SSA2 (Heat shock protein SSA2), Saccharomyces cerevisiae [P10592]

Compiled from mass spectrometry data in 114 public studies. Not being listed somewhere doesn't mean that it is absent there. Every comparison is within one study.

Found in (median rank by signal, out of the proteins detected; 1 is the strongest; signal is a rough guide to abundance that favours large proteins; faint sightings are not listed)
  cultured cells	#42 of 2500 (96 studies, middle half 12 to 110)
  colonies	#180 of 2500 (1 study)
  meiotic cells	#260 of 2600 (1 study)

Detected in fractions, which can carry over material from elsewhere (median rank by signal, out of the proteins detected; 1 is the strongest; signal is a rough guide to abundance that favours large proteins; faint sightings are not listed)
  cultured cells, 1,000 g pellet	#10 of 3900 (1 study)
  cultured cells, insoluble fraction	#10 of 3000 (2 studies, 7 to 13)
  cultured cells, soluble fraction	#11 of 2200 (4 studies, 9 to 35)
  cultured cells, cytosol	#12 of 2600 (1 study)
  cultured cells, 3,000 g pellet	#19 of 3900 (1 study)
  cultured cells, 6,000 g pellet	#21 of 4000 (1 study)
  cultured cells, nucleus	#29 of 3400 (2 studies, 17 to 41)
  cultured cells, ribosomes	#29 of 1900 (1 study)
  cultured cells, 12,000 g pellet	#52 of 3600 (1 study)
  cultured cells, pellet fraction (high molecular weight complexes)	#31 of 830 (1 study)
  cultured cells, 24,000 g pellet	#96 of 3400 (1 study)
  cultured cells, 78,000 g pellet	#130 of 2800 (1 study)
  cultured cells, vacuoles	#110 of 1600 (4 studies, 16 to 360)
  cultured cells, polysome fraction F2 (disomes)	#110 of 920 (1 study)
  cultured cells, monosome fraction F1	#120 of 1000 (1 study)
  cultured cells, polysome fraction F3	#110 of 840 (1 study)
  cultured cells, heavy polysome fraction F5	#100 of 680 (1 study)
  cultured cells, vacuolar membrane	#210 of 2600 (1 study)
  cultured cells, polysome fraction F4	#120 of 810 (1 study)
  cultured cells, chromatin	#300 of 4300 (2 studies, 12 to 590)
  cultured cells, crude membranes	#700 of 3500 (1 study)

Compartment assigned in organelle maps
  cytosol	yeast cells

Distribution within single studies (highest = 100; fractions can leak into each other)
  fractions of cultured cells: whole 100, crude membranes 28, ER membranes, Rtn1 immunoisolation 20, carbonate-washed membranes 19
  fractions of cultured cells: 50 kDa filter retentate 100, 100 kDa filter retentate 55, 30 kDa filter retentate 26
  fractions of cultured cells: cytosol 100, 1,000 g pellet 74, 3,000 g pellet 58, 6,000 g pellet 38, down to 78,000 g pellet 18

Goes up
  psr1 psr2 double deletion vs wild type — Saccharomyces cerevisiae P1 strain colonies grown 4 days on GMA medium — 1.6x (n=3)
  rpn4 deletion vs wild type, both untreated — wild-type Saccharomyces cerevisiae cells grown in SCD medium — 1.7x (n=4)
  nitrogen limitation (C/N 30) vs carbon limitation — Saccharomyces cerevisiae chemostat cultures at dilution rate 0.2 per hour — 2.4x (n=2)
  nitrogen limitation (C/N 50) vs carbon limitation — Saccharomyces cerevisiae chemostat cultures at dilution rate 0.2 per hour — 3.3x (n=2)
  Q97-GFP vs Q25-GFP expression for 4.5 h in GAL-Mia40 cells — NP-40-soluble fraction of Saccharomyces cerevisiae cells — 1.4x (n=3)
  42 °C for 60 min vs 25 °C, wild type — Saccharomyces cerevisiae cells — 1.7x (n=3)
  heat stress (39 C) vs unstressed — formaldehyde cross-linked total lysate (low-speed clarified) of Saccharomyces cerevisiae cells expressing Myc-tagged Tpk3 — 1.8x (n=3)
  heat stress (39 C) vs unstressed, supernatant fraction — high-speed sedimentation fractions of cross-linked lysate of Saccharomyces cerevisiae cells expressing Myc-tagged Tpk3 — 1.5x (n=3)
  desiccated and rehydrated soluble fraction vs total lysate — clarified lysate of Saccharomyces cerevisiae BY4742 cells from log-phase culture — 1.9x (n=3)
  prior heat shock vs no heat shock, 1 h glucose starvation — haploid Saccharomyces cerevisiae cells grown in SCD medium — 1.6x (n=4)
  prior heat shock vs no heat shock, 20 h glucose starvation — haploid Saccharomyces cerevisiae cells grown in SCD medium — 1.7x (n=4)
  37 °C vs 23 °C in wild type — mitochondria isolated from Saccharomyces cerevisiae YPH499 cells — 1.5x (n=4)

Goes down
  NatA knockout vs wild type, both grown on glycerol — BY4741 yeast cells — 2.6x (n=3)
  Hsf1 depletion with Msn2/Msn4 deletion vs wild type, at 37 °C for 60 min — Saccharomyces cerevisiae cells — 1.5x (n=3)
  Hsf1 depletion with Msn2/Msn4 deletion vs wild type, at 42 °C for 60 min — Saccharomyces cerevisiae cells — 1.9x (n=3)
  Hsf1 depletion with Msn2/Msn4 deletion vs control strain, at 37 °C for 30 min — Saccharomyces cerevisiae anchor-away strain cells — 1.5x (n=3)
  ethanol vs glucose as carbon source, wild type — Saccharomyces cerevisiae cells — 3.4x (n=4)
  oleate vs glucose as carbon source — whole cells of Saccharomyces cerevisiae strain BY4741 — 2.3x (n=4)

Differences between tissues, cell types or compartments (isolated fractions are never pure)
  Elo3-isolated ER membranes vs whole cell lysate — Saccharomyces cerevisiae cells expressing Elo3 bait grown in SCD complete medium — 2.8x lower (n=3)
  Rtn1-isolated ER membranes vs whole cell lysate — Saccharomyces cerevisiae cells expressing Rtn1 bait grown in SCD complete medium — 2.3x lower (n=3)

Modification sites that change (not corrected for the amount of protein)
  S551 phosphorylation (P10592): 8 days of starvation vs exponential growth, both untreated — Saccharomyces cerevisiae cells grown in SD medium — 3x higher (n=3)
  S551 phosphorylation (P10592): heat shock vs exponential growth, both untreated — Saccharomyces cerevisiae cells grown in SD medium — 2.6x higher (n=3)